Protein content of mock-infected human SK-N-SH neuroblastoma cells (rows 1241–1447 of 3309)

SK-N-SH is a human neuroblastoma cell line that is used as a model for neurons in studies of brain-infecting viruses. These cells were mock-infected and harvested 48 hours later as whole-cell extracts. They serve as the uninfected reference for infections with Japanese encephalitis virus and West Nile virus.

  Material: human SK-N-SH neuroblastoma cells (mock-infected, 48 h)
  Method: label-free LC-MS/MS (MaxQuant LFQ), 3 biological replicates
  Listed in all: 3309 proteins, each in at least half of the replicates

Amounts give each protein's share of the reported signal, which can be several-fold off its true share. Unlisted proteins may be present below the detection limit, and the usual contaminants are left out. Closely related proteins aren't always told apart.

U3 small nucleolar RNA-associated protein 14 homolog A (UTP14A) [Q9BVJ6]: 100 ppm; Replication protein A 32 kDa subunit (RPA2) [P15927]: 100 ppm; Leucine-rich repeat flightless-interacting protein 1 (LRRFIP1) [Q32MZ4]: 100 ppm; Nuclear pore complex protein Nup107 (NUP107) [P57740]: 100 ppm; Actin-related protein 2/3 complex subunit 5 (ARPC5) [O15511]: 100 ppm; Calcium homeostasis endoplasmic reticulum protein (CHERP) [Q8IWX8]: 100 ppm; Proteasomal ubiquitin receptor ADRM1 (ADRM1) [Q16186]: 100 ppm; Protein TFG (TFG) [Q92734]: 100 ppm; Sorting nexin-6 (SNX6) [Q9UNH7]: 100 ppm; Hydroxysteroid dehydrogenase-like protein 2 (HSDL2) [Q6YN16]: 100 ppm; Muscleblind-like protein 1 (MBNL1) [Q9NR56]: 100 ppm; Neurabin-2 (PPP1R9B) [Q96SB3]: 100 ppm; ATP synthase F(0) complex subunit e, mitochondrial (ATP5ME) [P56385]: 100 ppm; Syntaxin-binding protein 1 (STXBP1) [P61764]: 100 ppm; Eukaryotic translation initiation factor 3 subunit M (EIF3M) [Q7L2H7]: 100 ppm; Aldehyde dehydrogenase X, mitochondrial (ALDH1B1) [P30837]: 100 ppm; Importin-4 (IPO4) [Q8TEX9]: 100 ppm; Lanosterol synthase (LSS) [P48449]: 100 ppm; Peptidyl-prolyl cis-trans isomerase D (PPID) [Q08752]: 100 ppm; Ribose-phosphate pyrophosphokinase 1 (PRPS1) [P60891]: 100 ppm; Protein arginine N-methyltransferase 5 (PRMT5) [O14744]: 100 ppm; Galectin-3 (LGALS3) [P17931]: 100 ppm; ATP-dependent 6-phosphofructokinase, muscle type (PFKM) [P08237]: 100 ppm; Serine/threonine-protein phosphatase 5 (PPP5C) [P53041]: 100 ppm.
Protein SCO1 homolog, mitochondrial (SCO1) [O75880]: 100 ppm; ATP synthase F(1) complex subunit delta, mitochondrial (ATP5F1D) [P30049]: 100 ppm; Sec1 family domain-containing protein 1 (SCFD1) [Q8WVM8]: 100 ppm; Endoplasmic reticulum transmembrane helix translocase (ATP13A1) [Q9HD20]: 100 ppm; GDP-fucose protein O-fucosyltransferase 1 (POFUT1) [Q9H488]: 100 ppm; Serine/threonine-protein kinase Nek9 (NEK9) [Q8TD19]: 100 ppm; L-xylulose reductase (DCXR) [Q7Z4W1]: 100 ppm; NADPH--cytochrome P450 reductase (POR) [P16435]: 100 ppm; 45 kDa calcium-binding protein (SDF4) [Q9BRK5]: 100 ppm; Zinc finger protein 512 (ZNF512) [Q96ME7]: 99 ppm; Adenylate kinase isoenzyme 1 (AK1) [P00568]: 99 ppm; 2,4-dienoyl-CoA reductase [(3E)-enoyl-CoA-producing], mitochondrial (DECR1) [Q16698]: 99 ppm; Coatomer subunit gamma-2 (COPG2) [Q9UBF2]: 99 ppm; Transcriptional repressor p66-beta (GATAD2B) [Q8WXI9]: 99 ppm; C-terminal-binding protein 1 (CTBP1) [Q13363]: 99 ppm; Insulin-like growth factor 2 mRNA-binding protein 2 (IGF2BP2) [Q9Y6M1]: 99 ppm; Dolichol-phosphate mannosyltransferase subunit 1 (DPM1) [O60762]: 99 ppm; Myosin-14 (MYH14) [Q7Z406]: 99 ppm; Alpha-ketoglutarate dehydrogenase component 4 (KGD4) [P82909]: 98 ppm; Fibronectin (FN1) [P02751]: 98 ppm; Extended synaptotagmin-2 (ESYT2) [A0FGR8]: 98 ppm; Ubiquitin-like modifier-activating enzyme 6 (UBA6) [A0AVT1]: 98 ppm; Small glutamine-rich tetratricopeptide repeat-containing protein alpha (SGTA) [O43765]: 98 ppm; Sodium/potassium-transporting ATPase subunit alpha-3 (ATP1A3) [P13637]: 98 ppm.
Protein canopy homolog 3 (CNPY3) [Q9BT09]: 98 ppm; Serine--tRNA ligase, cytoplasmic (SARS1) [P49591]: 97 ppm; ATP synthase subunit epsilon-like protein, mitochondrial (ATP5F1EP2/ATP5F1E) [Q5VTU8]: 97 ppm; Signal recognition particle receptor subunit alpha (SRPRA) [P08240]: 97 ppm; Rho GDP-dissociation inhibitor 2 (ARHGDIB) [P52566]: 97 ppm; Metastasis-associated protein MTA2 (MTA2) [O94776]: 97 ppm; Nucleolysin TIAR (TIAL1) [Q01085]: 97 ppm; Guanine nucleotide-binding protein-like 3 (GNL3) [Q9BVP2]: 97 ppm; Raftlin (RFTN1) [Q14699]: 97 ppm; Prefoldin subunit 5 (PFDN5) [Q99471]: 96 ppm; ADP-ribose glycohydrolase MACROD1 (MACROD1) [Q9BQ69]: 96 ppm; Splicing factor 3B subunit 6 (SF3B6) [Q9Y3B4]: 96 ppm; Chromatin target of PRMT1 protein (CHTOP) [Q9Y3Y2]: 96 ppm; Gamma-glutamyl hydrolase (GGH) [Q92820]: 96 ppm; Neudesin (NENF) [Q9UMX5]: 96 ppm; Cartilage-associated protein (CRTAP) [O75718]: 96 ppm; NADH dehydrogenase [ubiquinone] 1 alpha subcomplex subunit 10, mitochondrial (NDUFA10) [O95299]: 96 ppm; AP-2 complex subunit alpha-2 (AP2A2) [O94973]: 96 ppm; Exosome RNA helicase MTR4 (MTREX) [P42285]: 96 ppm; U6 snRNA-associated Sm-like protein LSm8 (LSM8) [O95777]: 96 ppm; Nucleoporin p54 (NUP54) [Q7Z3B4]: 96 ppm; Laminin subunit gamma-1 (LAMC1) [P11047]: 96 ppm; Acylamino-acid-releasing enzyme (APEH) [P13798]: 96 ppm; Protein phosphatase 3 catalytic subunit alpha (PPP3CA) [Q08209]: 95 ppm.
Complex I assembly factor ACAD9, mitochondrial (ACAD9) [Q9H845]: 95 ppm; Large ribosomal subunit protein uL4m (MRPL4) [Q9BYD3]: 95 ppm; Very-long-chain enoyl-CoA reductase (TECR) [Q9NZ01]: 95 ppm; 26S proteasome non-ATPase regulatory subunit 5 (PSMD5) [Q16401]: 95 ppm; N-alpha-acetyltransferase 15, NatA auxiliary subunit (NAA15) [Q9BXJ9]: 95 ppm; Protein PML (PML) [P29590]: 95 ppm; Coatomer subunit zeta-1 (COPZ1) [P61923]: 95 ppm; RNA-binding protein with serine-rich domain 1 (RNPS1) [Q15287]: 94 ppm; Large ribosomal subunit protein mL39 (MRPL39) [Q9NYK5]: 94 ppm; Large ribosomal subunit protein mL50 (MRPL50) [Q8N5N7]: 94 ppm; Methionine aminopeptidase 1 (METAP1) [P53582]: 94 ppm; Mitochondrial disaggregase (CLPB) [Q9H078]: 94 ppm; Protein-L-isoaspartate(D-aspartate) O-methyltransferase (PCMT1) [P22061]: 94 ppm; Cyclin-dependent kinase 5 (CDK5) [Q00535]: 94 ppm; Caveolae-associated protein 3 (CAVIN3) [Q969G5]: 94 ppm; Vacuolar protein sorting-associated protein VTA1 homolog (VTA1) [Q9NP79]: 94 ppm; Large ribosomal subunit protein uL11m (MRPL11) [Q9Y3B7]: 94 ppm; Cleavage stimulation factor subunit 1 (CSTF1) [Q05048]: 93 ppm; Phospholipase A-2-activating protein (PLAA) [Q9Y263]: 93 ppm; Glutathione synthetase (GSS) [P48637]: 93 ppm; Mitochondrial fission 1 protein (FIS1) [Q9Y3D6]: 93 ppm; Pre-mRNA-processing factor 6 (PRPF6) [O94906]: 93 ppm; SWI/SNF-related matrix-associated actin-dependent regulator of chromatin subfamily A member 4 (SMARCA4/SMARCA2) [P51532]: 93 ppm; Mitochondrial import inner membrane translocase subunit Tim8 A (TIMM8A) [O60220]: 92 ppm.
Phosphomevalonate kinase (PMVK) [Q15126]: 92 ppm; Eukaryotic initiation factor 4A-II (EIF4A2) [Q14240]: 92 ppm; Signal peptidase complex subunit 2 (SPCS2) [Q15005]: 92 ppm; PHD finger-like domain-containing protein 5A (PHF5A) [Q7RTV0]: 92 ppm; PDZ and LIM domain protein 4 (PDLIM4) [P50479]: 91 ppm; ADP-ribosylation factor-like protein 3 (ARL3) [P36405]: 91 ppm; Cytoplasmic FMR1-interacting protein 1 (CYFIP1) [Q7L576]: 91 ppm; Enoyl-CoA delta isomerase 1, mitochondrial (ECI1) [P42126]: 91 ppm; ADP-ribosylation factor 4 (ARF4) [P18085]: 91 ppm; Short/branched chain specific acyl-CoA dehydrogenase, mitochondrial (ACADSB) [P45954]: 91 ppm; PDZ and LIM domain protein 5 (PDLIM5) [Q96HC4]: 91 ppm; Isochorismatase domain-containing protein 2 (ISOC2) [Q96AB3]: 91 ppm; FAS-associated factor 2 (FAF2) [Q96CS3]: 91 ppm; Protein NipSnap homolog 3A (NIPSNAP3A) [Q9UFN0]: 91 ppm; Cleavage and polyadenylation specificity factor subunit 3 (CPSF3) [Q9UKF6]: 90 ppm; FAST kinase domain-containing protein 4 (TBRG4) [Q969Z0]: 90 ppm; Dual specificity mitogen-activated protein kinase kinase 2 (MAP2K2) [P36507]: 90 ppm; Serine/arginine repetitive matrix protein 1 (SRRM1) [Q8IYB3]: 90 ppm; Beta-2-microglobulin (B2M) [P61769]: 90 ppm; Nuclear pore complex protein Nup205 (NUP205) [Q92621]: 90 ppm; Cofilin-2 (CFL2) [Q9Y281]: 90 ppm; Synaptobrevin homolog YKT6 (YKT6) [O15498]: 90 ppm; Arylsulfatase B (ARSB) [P15848]: 90 ppm; Pescadillo homolog (PES1) [O00541]: 90 ppm.
Hypoxanthine-guanine phosphoribosyltransferase (HPRT1) [P00492]: 90 ppm; Cytochrome c oxidase subunit 6C (COX6C) [P09669]: 90 ppm; Farnesyl pyrophosphate synthase (FDPS) [P14324]: 89 ppm; GTPase NRas (NRAS) [P01111]: 89 ppm; Regulator of microtubule dynamics protein 1 (RMDN1) [Q96DB5]: 89 ppm; Guanine nucleotide-binding protein G(i) subunit alpha-1 (GNAI1) [P63096]: 89 ppm; eIF5-mimic protein 2 (BZW1) [Q7L1Q6]: 89 ppm; Malectin (MLEC) [Q14165]: 89 ppm; Large ribosomal subunit protein mL44 (MRPL44) [Q9H9J2]: 88 ppm; NADH dehydrogenase [ubiquinone] flavoprotein 2, mitochondrial (NDUFV2) [P19404]: 88 ppm; Interferon regulatory factor 2-binding protein 2 (IRF2BP2) [Q7Z5L9]: 88 ppm; 17S U2 SnRNP complex component HTATSF1 (HTATSF1) [O43719]: 88 ppm; Outer mitochondrial transmembrane helix translocase (ATAD1) [Q8NBU5]: 88 ppm; Zinc phosphodiesterase ELAC protein 2 (ELAC2) [Q9BQ52]: 88 ppm; Protein transport protein Sec61 subunit beta (SEC61B) [P60468]: 88 ppm; Cytoplasmic dynein 1 light intermediate chain 2 (DYNC1LI2) [O43237]: 87 ppm; Transmembrane emp24 domain-containing protein 2 (TMED2) [Q15363]: 87 ppm; UMP-CMP kinase (CMPK1) [P30085]: 87 ppm; Crk-like protein (CRKL) [P46109]: 87 ppm; Rab3 GTPase-activating protein non-catalytic subunit (RAB3GAP2) [Q9H2M9]: 87 ppm; SNW domain-containing protein 1 (SNW1) [Q13573]: 87 ppm; m7GpppX diphosphatase (DCPS) [Q96C86]: 86 ppm; Sorting nexin-3 (SNX3) [O60493]: 86 ppm; Isopentenyl-diphosphate Delta-isomerase 1 (IDI1) [Q13907]: 86 ppm.
Large ribosomal subunit protein mL46 (MRPL46) [Q9H2W6]: 86 ppm; Neuroplastin (NPTN) [Q9Y639]: 86 ppm; Eukaryotic translation initiation factor 1 (EIF1) [P41567]: 86 ppm; Ran-binding protein 3 (RANBP3) [Q9H6Z4]: 86 ppm; Periodic tryptophan protein 2 homolog (PWP2) [Q15269]: 86 ppm; Nesprin-1 (SYNE1) [Q8NF91]: 86 ppm; Exosome complex component RRP43 (EXOSC8) [Q96B26]: 85 ppm; Ribosomal RNA processing protein 1 homolog B (RRP1B) [Q14684]: 85 ppm; Septin-10 (SEPTIN10) [Q9P0V9]: 85 ppm; U4/U6 small nuclear ribonucleoprotein Prp31 (PRPF31) [Q8WWY3]: 85 ppm; Phosphatidylinositol-binding clathrin assembly protein (PICALM) [Q13492]: 85 ppm; Pre-mRNA 3'-end-processing factor FIP1 (FIP1L1) [Q6UN15]: 85 ppm; Programmed cell death protein 4 (PDCD4) [Q53EL6]: 84 ppm; Very-long-chain (3R)-3-hydroxyacyl-CoA dehydratase 3 (HACD3) [Q9P035]: 84 ppm; Endothelial differentiation-related factor 1 (EDF1) [O60869]: 84 ppm; Voltage-dependent calcium channel subunit alpha-2/delta-1 (CACNA2D1) [P54289]: 84 ppm; Guanine nucleotide-binding protein G(I)/G(S)/G(O) subunit gamma-5 (GNG5) [P63218]: 84 ppm; Methionine adenosyltransferase 2 subunit beta (MAT2B) [Q9NZL9]: 84 ppm; General transcription factor IIF subunit 2 (GTF2F2) [P13984]: 83 ppm; U3 small nucleolar RNA-interacting protein 2 (RRP9) [O43818]: 83 ppm; Large ribosomal subunit protein uL13m (MRPL13) [Q9BYD1]: 83 ppm; Neuronal cell adhesion molecule (NRCAM) [Q92823]: 83 ppm; Cytochrome b5 type B (CYB5B) [O43169]: 83 ppm; 60S ribosome subunit biogenesis protein NIP7 homolog (NIP7) [Q9Y221]: 83 ppm.
Guanine nucleotide-binding protein subunit alpha-13 (GNA13) [Q14344]: 83 ppm; Nucleoporin SEH1 (SEH1L) [Q96EE3]: 83 ppm; Cytoskeleton-associated protein 5 (CKAP5) [Q14008]: 83 ppm; Cytochrome b5 (CYB5A) [P00167]: 83 ppm; Mitochondrial import inner membrane translocase subunit TIM50 (TIMM50) [Q3ZCQ8]: 83 ppm; Adenylyl cyclase-associated protein 2 (CAP2) [P40123]: 82 ppm; Sorting nexin-27 (SNX27) [Q96L92]: 82 ppm; Cation-dependent mannose-6-phosphate receptor (M6PR) [P20645]: 82 ppm; Replication protein A 14 kDa subunit (RPA3) [P35244]: 82 ppm; Phostensin (PPP1R18) [Q6NYC8]: 82 ppm; Low molecular weight phosphotyrosine protein phosphatase (ACP1) [P24666]: 82 ppm; Paxillin (PXN) [P49023]: 82 ppm; RNA-binding protein Musashi homolog 2 (MSI2) [Q96DH6]: 81 ppm; Mitochondrial import receptor subunit TOM22 homolog (TOMM22) [Q9NS69]: 81 ppm; Myosin light chain 1/3, skeletal muscle isoform (MYL1/MYL3) [P05976]: 81 ppm; Protein phosphatase 1 regulatory subunit 14B (PPP1R14B/LIMK2) [Q96C90]: 81 ppm; Tight junction protein 1 (TJP1) [Q07157]: 81 ppm; RNA cytidine acetyltransferase (NAT10) [Q9H0A0]: 81 ppm; Omega-amidase NIT2 (NIT2) [Q9NQR4]: 81 ppm; Neutral amino acid transporter B(0) (SLC1A5) [Q15758]: 81 ppm; Large ribosomal subunit protein mL38 (MRPL38) [Q96DV4]: 81 ppm; Signal recognition particle receptor subunit beta (SRPRB) [Q9Y5M8]: 81 ppm; Protein transport protein Sec23A (SEC23A) [Q15436]: 81 ppm; Transmembrane 9 superfamily member 3 (TM9SF3) [Q9HD45]: 81 ppm.
Haloacid dehalogenase-like hydrolase domain-containing 5 (HDHD5) [Q9BXW7]: 80 ppm; AP-3 complex subunit beta-1 (AP3B1) [O00203]: 80 ppm; Tubulin gamma-1 chain (TUBG1/TUBG2) [P23258]: 80 ppm; Lysine-specific histone demethylase 1A (KDM1A) [O60341]: 80 ppm; 2-oxoisovalerate dehydrogenase subunit alpha, mitochondrial (BCKDHA) [P12694]: 80 ppm; Vasodilator-stimulated phosphoprotein (VASP) [P50552]: 80 ppm; Nuclear pore complex protein Nup160 (NUP160) [Q12769]: 80 ppm; NADH dehydrogenase [ubiquinone] iron-sulfur protein 4, mitochondrial (NDUFS4) [O43181]: 79 ppm; Adapter SH3BGRL (SH3BGRL) [O75368]: 79 ppm; Thioredoxin-related transmembrane protein 1 (TMX1) [Q9H3N1]: 79 ppm; Phenylalanine--tRNA ligase alpha subunit (FARSA) [Q9Y285]: 79 ppm; Sorting and assembly machinery component 50 homolog (SAMM50) [Q9Y512]: 79 ppm; Septin-8 (SEPTIN8) [Q92599]: 79 ppm; DCC-interacting protein 13-beta (APPL2) [Q8NEU8]: 79 ppm; ER membrane protein complex subunit 1 (EMC1) [Q8N766]: 79 ppm.